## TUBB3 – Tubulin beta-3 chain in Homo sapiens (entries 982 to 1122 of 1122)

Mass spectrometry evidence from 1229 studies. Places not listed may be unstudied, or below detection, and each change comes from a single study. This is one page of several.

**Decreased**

  3D culture vs 2D culture, in human C3A hepatocellular carcinoma cells: 1.7x (n=3)
  schizophrenia patient-derived vs healthy control-derived, in cerebral organoids (35-40 days in vitro) differentiated from human induced pluripotent stem cells: 1.8x (n=8)
  differentiated cells vs stem cells, in differentiated epithelial cells of human colon organoids grown in vitro vs stem cells of human colon organoids grown in vitro: 1.7x (n=3)
  Torin plus ATR inhibitor vs Torin alone, in cultured human cells (FamB set): 1.3x (n=4)
  FBL knockdown vs scrambled control, 96 h, in cultured human cells: 1.4x (n=3)
  STM METTL3 inhibitor vs DMSO, in cultured human cells: 1.4x (n=4)
  rosiglitazone vs solvent control, in adipocytes differentiated in culture from stromal vascular fraction cells of human subcutaneous adipose tissue: 1.9x (n=7)
  embryoid body differentiation vs undifferentiated stem cells, in embryoid bodies differentiated from human HS980 embryonic stem cells vs human HS980 embryonic stem cells: 1.4x (n=3)
  cerebral amyloid angiopathy vs non-demented controls (Braak 0-3), in frontal cortex tissue homogenates from human donors: 1.6x (n=5)
  BRG1 knockout after 8 months vs early time point, in human HCT116 colorectal cancer cells: 1.8x (n=2)
  MRPS31 knockout vs wild type, in human HEK293 cells: 3.4x (n=4)
  day 12 of HC3X differentiation vs day 0 undifferentiated, in human induced pluripotent stem cells undergoing hepatogenic differentiation: 2.9x (n=4)
  MG132 (from 2 h after infection) vs no MG132, in vaccinia virus infection at 12 h, in human HFFF-TERT fibroblasts: 1.3x (n=3)
  PSTK knockout vs wild type, both treated with BSO, in human HT-1080 cells: 1.6x (n=5)
  iPSC 201B7 vs parental dermal fibroblasts, in human induced pluripotent stem cells 201B7 vs human dermal fibroblasts HDF1388 in culture: 2.9x (n=3)
  day 60 vs day 5 of maturation, wild type, in human iPSC-derived cardiomyocytes: 2.5x (n=3)
  day 17 of differentiation vs day 0 iPSCs, in human Ff-I01 iPSCs differentiated into hepatocyte-like cells in 2D culture: 2.5x (n=2)
  differentiation day 3 (72 h) vs proliferating myoblasts (day -1), in immortalized human KM155C25 skeletal muscle satellite cells: 1.4x (n=3)
  differentiation day 4 (96 h) vs proliferating myoblasts (day -1), in immortalized human KM155C25 skeletal muscle satellite cells: 1.6x (n=3)
  co-culture with neural progenitor cells vs spheroids alone, in human MCF-7 breast cancer cells FACS-sorted from 3D spheroids: 1.4x (n=4)
  STARD7 shRNA knockdown vs control shRNA, in human MCF7 breast cancer cells: 1.6x (n=3)
  long-term estrogen-deprived (LTED) vs parental, both serum-starved and unstimulated, in human MCF7 breast cancer cells: 3.2x (n=3)
  tamoxifen-resistant (TAMR) vs parental, both serum-starved and unstimulated, in human MCF7 breast cancer cells: 13x (n=3)
  long-term estrogen-deprived (LTED) cells in their own estrogen-free medium vs parental cells in normal medium, in human MCF7 breast cancer cells: 1.9x (n=3)
  tamoxifen-resistant (TAMR) cells with 4-hydroxytamoxifen vs parental cells in normal medium, in human MCF7 breast cancer cells: 20x (n=3)
  long-term estrogen deprivation vs parental regular medium, in human MCF7 breast cancer cells: 2.4x (n=3)
  M1 polarization (LPS + IFN-gamma) vs M2 polarization (IL-4 + IL-13), in in vitro polarized macrophages derived from blood monocytes of healthy donors: 5.5x (n=3)
  day 120 vs day 40 in hSYN1::dTomato+ neurons, in hSYN1::dTomato-positive cells FACS-sorted from telencephalic organoids grown from human H9 dual reporter stem cells: 1.4x (n=3)
  radioresistant OE33R vs parental radiosensitive OE33P, in human OE33 oesophageal adenocarcinoma cells: 3.3x (n=4)
  day 59 duct-like organoids vs day 13 pancreatic progenitors, in pancreatic cells differentiated in vitro from human embryonic stem cell line HUES8: 2.1x (n=3)
  5 uM brequinar (24 h) vs DMSO, in human PaTu-8902 pancreatic cancer cells: 1.8x (n=3)
  500 nM brequinar (7 days) vs DMSO, in human PaTu-8902 pancreatic cancer cells: 1.9x (n=3)
  5 uM brequinar (7 days) vs DMSO, in human PaTu-8902 pancreatic cancer cells: 1.9x (n=3)
  FB23-2 (8 µM, 24 h) vs DMSO, in patient-derived SU-DIPGXIII diffuse midline glioma cells: 1.6x (n=3)
  oxaliplatin vs untreated, both with OGT knockdown, in human SW620 colorectal cancer cells: 3x (n=3)
  SW620 vs SW480 cells, in human SW620 colorectal adenocarcinoma cells vs human SW480 colorectal adenocarcinoma cells: 1.4x (n=3)
  CPSF6 knockdown vs non-silencing control, both at 37 °C, in human U-2 OS osteosarcoma cells: 1.9x (n=4)
  CPSF6 knockdown vs non-silencing control, both at 39 °C, in human U-2 OS osteosarcoma cells: 1.8x (n=4)
  reconditioning with whole blood vs decellularized, in tissue-engineered human veins: 1.7x (n=15)
  TA shRNA knockdown vs no knockdown, both with doxycycline for 9 days, in human WaGa Merkel cell carcinoma cells: 1.6x (n=3)
  etoposide-resistant WERI-ETOR vs parental WERI-RB1, in human WERI-RB1 retinoblastoma cells: 3.3x (n=5)

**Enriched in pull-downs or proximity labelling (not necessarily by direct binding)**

  FLAG-RSK3 pull-down vs empty FLAG vector pull-down, in anti-FLAG pull-downs from human 293GP cells: quantified only in FLAG-RSK3 (n=3)
  HA-calnexin pull-down vs HA tag alone, mock-infected, in anti-HA pull-downs from human A549 cells constitutively expressing HA-tagged proteins: 2.9x (n=4)
  V5-FFAR2 pull-down vs V5-EGFP pull-down, both after IFNα, in anti-V5 pull-downs from human A549 cells expressing doxycycline-induced V5-tagged proteins: 25x (n=3)
  CD9-TurboID vs cytosolic TurboID, 30 min biotin, in streptavidin pull-downs of biotinylated proteins from CD9-knockout human A549 lung epithelial cells: 4x (n=3)
  CD9-TurboID vs cytosolic TurboID, 60 min biotin, in streptavidin pull-downs of biotinylated proteins from CD9-knockout human A549 lung epithelial cells: 3.2x (n=3)
  CD9-TurboID vs cytosolic TurboID, 240 min biotin, in streptavidin pull-downs of biotinylated proteins from CD9-knockout human A549 lung epithelial cells: 3x (n=3)
  3xFLAG-AMBRA1 pull-down vs 3xFLAG alone, in anti-FLAG pull-downs from human BT-16 atypical teratoid rhabdoid tumor cells: 2x (n=5)
  3xFLAG-AMBRA1 pull-down vs 3xFLAG alone, both with pevonedistat, in anti-FLAG pull-downs from human BT-16 atypical teratoid rhabdoid tumor cells: 2.4x (n=5)
  3xFLAG-AMBRA1 pull-down vs 3xFLAG alone, both with pevonedistat, in anti-FLAG pull-downs from human CHLA-266 atypical teratoid rhabdoid tumor cells: 2.4x (n=5)
  V5-CT45 pull-down vs V5 alone, in anti-V5 pull-downs from human COV318 ovarian cancer cells: quantified only in COV318 V5-CT45 (n=3)
  GFP-ERCC1 R156W pull-down vs GFP alone, untreated, in anti-GFP pull-downs from human ERCC1-deficient cells expressing GFP constructs: 3.9x (n=4)
  GFP-ERCC1 R156W pull-down vs GFP alone, after UV, in anti-GFP pull-downs from human ERCC1-deficient cells expressing GFP constructs: 3.8x (n=4)
  EZH2 pull-down vs IgG control, in anti-EZH2 pull-downs from human DIPG007 diffuse midline glioma cells vs anti-IgG control pull-downs from human DIPG007 diffuse midline glioma cells: 4.5x (n=3)
  EZH1 pull-down vs IgG control, quiescent cells, in anti-EZH1 pull-downs from human fibroblasts vs anti-IgG pull-downs from human fibroblasts: 2.6x (n=3)
  CD47 delta TM pull-down vs control vector, in anti-HA pull-downs from human glioblastoma cells: 2.1x (n=4)
  YFP-STAG2 exon 32 included pull-down vs untransfected mock pull-down, in GFP-TRAP pull-downs from human HCT116 OsTIR cells: quantified only in STAG2 ex32+ (n=3)
  GFP-METTL9 pull-down vs GFP alone, in GFP-Trap pull-downs from human HEK-293 T-REx Flp-In cells: 3.8x (n=3)
  wild-type iRhom2-3xHA pull-down vs GFP control, in anti-HA immunoprecipitates from human HEK293 cells stably expressing GFP or HA-tagged mouse iRhom2: quantified only in wild-type iRhom2 (n=3)
  SLC12A6 pull-down vs GFP-SH control pull-down, in Strep-Tactin pull-downs from human HEK293 cells with doxycycline-induced tagged protein expression: 2.4x (n=2)
  SLC4A2 pull-down vs GFP alone, in StrepTactin pull-downs from doxycycline-induced human HEK 293 cells overexpressing a Strep-HA-tagged bait: quantified only in SLC4A2 (n=2)
  full-length MAGOH pull-down vs anti-FLAG control, in anti-FLAG pull-downs from human HEK-293 cells: 4.3x (n=3)
  MAGOH-Δ37 pull-down vs anti-FLAG control, in anti-FLAG pull-downs from human HEK-293 cells: 4.1x (n=3)
  PKA C alpha W197R pull-down vs negative control, in anti-FLAG pull-downs from human HEK293 cells: quantified only in PKA Ca W197R (n=2)
  TwinStrep-AMPK alpha1 pull-down vs vector control pull-down, in Strep affinity pull-downs from human HEK293T cells: 11x (n=3)
  SFB-FAM134B pull-down vs SFB-empty pull-down, both with non-targeting siRNA, in pull-downs of SFB-tagged proteins from human HEK293T cells: 2.7x (n=3)
  ALMS1-sfGFP pull-down vs untagged control pull-down, in anti-GFP pull-downs from human HEK293T cells: 11x (n=7)
  EMC1-myc (Bpa variants) pull-down vs empty vector control, in anti-myc pull-downs from human HEK293T cells: 3x (n=4)
  wild-type envelope pull-down vs control pull-down, in anti-FLAG pull-downs from human Huh7 cells expressing FLAG-tagged dengue virus envelope protein: 7.9x (n=3)
  E273T envelope pull-down vs control pull-down, in anti-FLAG pull-downs from human Huh7 cells expressing FLAG-tagged dengue virus envelope protein: 8.9x (n=3)
  MBD3-3xFLAG pull-down vs untagged control pull-down, in anti-FLAG pull-downs from nuclear extract of human induced pluripotent stem cells: quantified only in MBD3-FLAG (n=3)
  anti-FUS IP vs anti-Flag control IP, wild-type, arsenite-stressed, in immunoprecipitates from human induced pluripotent stem cells: quantified only in WT arsenite FUS IP (n=3)
  CDK5RAP2 pull-down vs no-antibody control, in centrosome-bait immunoprecipitates from iPSC-derived human neurons (day 40): 3.2x (n=4)
  STAT1-TurboID vs TurboID-GFP, no IFN-α2, in streptavidin pull-downs of biotinylated proteins from human MRC-5/hTERT lung fibroblasts expressing TurboID fusions: 2.1x (n=3)
  STAT1-TurboID vs TurboID-GFP, both with IFN-α2 for 20 min, in streptavidin pull-downs of biotinylated proteins from human MRC-5/hTERT lung fibroblasts expressing TurboID fusions: 2.1x (n=3)
  STAT1-TurboID vs TurboID-GFP, both with IFN-α2 for 120 min, in streptavidin pull-downs of biotinylated proteins from human MRC-5/hTERT lung fibroblasts expressing TurboID fusions: 2.5x (n=3)
  MFN2 pull-down vs IgG control pull-down, in wild-type cells, in anti-MFN2 immunoprecipitations from human MShef11 embryonic stem cells vs anti-IgG control immunoprecipitations from human MShef11 embryonic stem cells: 2.1x (n=3)
  V5-CT45 pull-down vs V5 alone, in anti-V5 pull-downs from human OVCAR5 ovarian cancer cells: 2.2x (n=3)
  BRCA1 lacking exon 11 pull-down vs empty vector pull-down, in anti-TY-1 pull-downs from human RPE1 hTERT TP53-/- BRCA1-/- cells with dox-inducible BRCA1 constructs: quantified only in BRCA1 delta11 (n=3)
  HA-FLAG-CCNF pull-down vs HA-FLAG-TBC1D7 pull-down, in anti-HA pull-downs from human SH-SY5Y cells stably expressing HA-FLAG-tagged proteins: quantified only in CCNF bait (n=3)
  HA-NPHP4 wild-type pull-down vs HA-GFP alone, in anti-HA pull-downs from human SK-N-BE2 neuroblastoma cells expressing HA-tagged proteins: 3.9x (n=4)
  HA-NPHP4 S862N pull-down vs HA-GFP alone, in anti-HA pull-downs from human SK-N-BE2 neuroblastoma cells expressing HA-tagged proteins: 4.2x (n=4)
  YFP-PML pull-down vs wild-type control pull-down, both untreated, in anti-GFP nanobody pull-downs from nuclear extracts of human U2OS cells: 4x (n=4)
  YFP-PML pull-down vs wild-type control pull-down, both treated with 1 uM arsenic for 2 h, in anti-GFP nanobody pull-downs from nuclear extracts of human U2OS cells: 4x (n=4)
  TurboID-RPA2 with blue light vs TurboID-mCherry-Cry2 with blue light, in streptavidin pull-downs of biotinylated proteins from human U-2 OS cells expressing TurboID-RPA2-mCherry-Cry2 vs streptavidin pull-downs of biotinylated proteins from human U-2 OS cells expressing TurboID-mCherry-Cry2: 2.2x (n=6, technical repeats)
  TurboID-RPA2 dark vs TurboID-mCherry-Cry2 control, in streptavidin pull-downs of biotinylated proteins from human U-2 OS cells expressing TurboID-RPA2-mCherry-Cry2 vs streptavidin pull-downs of biotinylated proteins from human U-2 OS cells expressing TurboID-mCherry-Cry2: 2.1x (n=6, technical repeats)
  GFP-VPS4a pull-down vs GFP control pull-down, in anti-GFP pull-downs from human U2OS cells: 6.8x (n=3)

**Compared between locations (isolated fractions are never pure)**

  embryonal carcinoma cells vs foreskin fibroblasts, in Homo sapiens: 4.1x lower (n=3)
  primary adipocytes vs stromal vascular fraction, in Homo sapiens: 5.9x higher (n=7)
  blood outgrowth endothelial cells vs umbilical vein endothelial cells, both untreated, in Homo sapiens: 1.7x higher (n=3)
  density fraction 7 (mitochondria-enriched EVs) vs fraction 4 (endo-lysosomal-enriched EVs), in extracellular vesicles isolated by density gradient from postmortem brain tissue of individuals with Alzheimer's disease: 1.8x lower (n=8)
  density fraction 8 vs fraction 1, in extracellular vesicles isolated by density gradient from postmortem brain tissue of individuals with Alzheimer's disease: 2.4x lower (n=5)
  P1 vs P2 subpopulation, in small extracellular vesicles from human cardiac progenitor cell cultures, SEC-separated: 1.6x lower (n=4)
  artery vs adjacent parenchyma, non-demented control, in Homo sapiens: 2.2x lower (n=4)
  isolated cerebral vessels vs bulk cortical tissue, in cortical brain tissue of healthy adult humans: 13x lower (n=4)
  DCX-YFP high vs DCX-YFP negative cells, time point 1, in FACS-sorted cells from human cerebral organoids carrying a DCX-YFP reporter: 5.9x higher (n=3)
  DCX-YFP positive vs negative cells, time point 2, in FACS-sorted cells from human cerebral organoids carrying a DCX-YFP reporter: 7.9x higher (n=3)
  DCX-YFP positive vs negative cells, time point 3, in FACS-sorted cells from human cerebral organoids carrying a DCX-YFP reporter: 6.1x higher (n=3)
  cortical plate vs ventricular zone, in microdissected layers of human developing neocortex: 5x higher (n=4, technical repeats)
  cultured fibroblasts vs cultured keratinocytes, in Homo sapiens: 3.4x higher (n=5)
  supermeres vs extracellular vesicle pellet, 2D culture, in conditioned medium of human DiFi colorectal cancer cells: quantified only in EV pellet 2D (n=3)
  supermeres vs extracellular vesicle pellet, 3D culture, in conditioned medium of human DiFi colorectal cancer cells: 3x lower (n=3)
  embryonic stem cells vs foreskin fibroblasts, in Homo sapiens: 5.2x lower (n=3)
  epithelium overlying fibroblastic foci vs IPF alveoli, in laser-capture microdissected formalin-fixed lung tissue from humans: 6.5x higher (n=11)
  FOXJ1-positive vs FOXJ1-negative epithelium, in laser-microdissected epithelial cells from human fallopian tube lesions and high-grade serous carcinoma: 1.9x higher (n=25)
  fibroblastic foci vs IPF alveoli, in laser-capture microdissected formalin-fixed lung tissue from humans: 6.9x higher (n=12)
  fibroblasts vs iPSCs, in Homo sapiens: 2x higher (n=3)
  foreskin fibroblasts vs H9 embryonic stem cells, in Homo sapiens: 1.3x higher (n=3)
  nuclear vs cytoplasmic fraction, mock-infected, in Homo sapiens foreskin fibroblasts: 13x lower (n=3)
  immortalized HCMEC/D3 cells vs primary HBMVEC, in Homo sapiens: 2.4x lower (n=3)
  HCT116 vs HCT15 cells, both with BSA vehicle, in Homo sapiens: 1.5x higher (n=6)
  nuclear fraction vs cytoplasmic fraction, in Homo sapiens HEK293F cells: 11x lower (n=4)
  HepG2 cells vs PH5CH hepatocytes, in Homo sapiens: 2.5x higher (n=3)
  HLE cells vs PH5CH hepatocytes, in Homo sapiens: 3.1x higher (n=3)
  HT-29 cells vs iPSCs, in Homo sapiens: 2.5x lower (n=3)
  HUVECs vs iPSCs, in Homo sapiens: 3.6x higher (n=3)
  hiPS cells vs HEK293 cells, both carrying inducible KRAB-dCas9, in Homo sapiens: 140x higher (n=3)
  neurites vs somata, wild-type ZNF804A, in Homo sapiens iPSC-derived cortical neurons: 2.4x higher (n=5)
  KURAMOCHI vs OVSAHO cells, in Homo sapiens: 1.7x higher (n=6)
  KURAMOCHI vs NIHOVCAR3 cells, in Homo sapiens: 2.2x lower (n=6)
  MoVes vs small EVs, in extracellular vesicles from human MDA-MB-231 breast cancer cells: 2.3x lower (n=3)
  nucleus vs whole cell input, in human neural stem cells: 2.2x lower (n=4)
  nucleus vs cytosol, in human neural stem cells: 2.7x lower (n=4)
  hSYN1::dTomato+ neurons vs SOX2::EGFP+ progenitors at day 40, in Homo sapiens: 2.7x higher (n=3)
  hSYN1::dTomato+ neurons vs SOX2::EGFP+ progenitors at day 60, in Homo sapiens: 1.7x higher (n=3)
  hSYN1::dTomato+ neurons vs SOX2::EGFP+ progenitors at day 90, in Homo sapiens: 1.6x higher (n=3)
  hSYN1::dTomato+ neurons vs SOX2::EGFP+ progenitors at day 120, in Homo sapiens: 1.4x higher (n=3)
  ductal organoids vs exocrine tissue, in Homo sapiens: quantified only in Ductal organoids (n=2)
  islets vs exocrine tissue, non-pregnant, in Homo sapiens: 3x higher (n=6)
  stroma vs tumor epithelium, in Homo sapiens: 3x higher (n=15)
  RKO cells vs iPSCs, in Homo sapiens: 3.5x lower (n=3)
  RS4;11 B-ALL cells vs EBV B lymphoblastoid cells, in Homo sapiens cell surface: 4.8x higher (n=3)
  SCC-25 cells vs HSC-6 cells, in Homo sapiens: 1.8x lower (n=3)
  small extracellular vesicles vs cell lysate, in human SW480 colorectal cancer cells: 1.8x lower (n=3)
  large extracellular vesicles vs cell lysate, in human SW480 colorectal cancer cells: 1.6x lower (n=3)
  small membrane-bound remnants vs cell lysate, in human SW620 colorectal cancer cells: 2.2x higher (n=3)
  fibroblast-like synoviocytes vs mesenchymal stromal cells, in Homo sapiens: 1.9x higher (n=5)
  extracellular vesicles vs whole cell lysate, in Homo sapiens trophectoderm stem cells: 1.9x higher (n=6)

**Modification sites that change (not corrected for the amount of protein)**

  S75 phosphorylation (Q13509): 18 nM carfilzomib (24 h) vs DMSO, in human MM.1S multiple myeloma cells: 16x higher (n=3)
  T219 phosphorylation (Q13509): 10% serum (10 min) vs untreated, in human ML-1 cells: 1.9x lower (n=4)
  Y340 phosphotyrosine (Q13509): CRP-XL (10 µg/ml, 5 min) vs resting, in washed blood platelets from healthy adult volunteers: 1.9x lower (n=5)